Uncharacterized protein (GLYMA_09G032900) in Glycine max

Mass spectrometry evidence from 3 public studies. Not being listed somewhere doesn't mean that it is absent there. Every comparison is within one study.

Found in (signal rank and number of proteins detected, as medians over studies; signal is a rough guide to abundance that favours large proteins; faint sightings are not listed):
• tempeh (microbial community with Glycine max): no. 350 of 1100 (1 study)
• alternative protein food: no. 1500 of 4300 (1 study)
• seed: no. 1500 of 3500 (1 study)